== Nudix hydrolase 14, chloroplastic (NUDT14) in Arabidopsis thaliana [Q9SZ63] ==

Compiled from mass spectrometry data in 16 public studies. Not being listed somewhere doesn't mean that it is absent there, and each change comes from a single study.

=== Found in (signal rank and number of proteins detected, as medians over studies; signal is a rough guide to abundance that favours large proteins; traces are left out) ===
seed — #1800 of 7800 (1 study)
shoot — #1800 of 6000 (3 studies, 1100 to 2400)
leaf epidermis (Arabidopsis thaliana with Fusarium graminearum) — #2000 of 3600 (1 study)
root — #3000 of 7600 (3 studies, 1400 to 5000)
seedling — #2700 of 5700 (6 studies, 1600 to 3600)
leaf — #2100 of 3300 (2 studies, 1700 to 2400)
leaf epidermis — #2400 of 3700 (1 study)
whole plant — #3800 of 6500 (3 studies, 2300 to 4000)

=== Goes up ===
carbon starvation vs control with carbon [Arabidopsis thaliana Col-0 plants]: 2.6x (n=4)
carbon starvation vs control with carbon, in atg7 knockout [Arabidopsis thaliana plants]: 1.8x (n=4)

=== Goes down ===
nitrogen starvation vs control with nitrogen, in atg5 knockout [Arabidopsis thaliana plants]: 1.9x (n=4)
carbon starvation vs control with carbon, in atg8 nine-gene mutant [Arabidopsis thaliana plants]: 2.1x (n=4)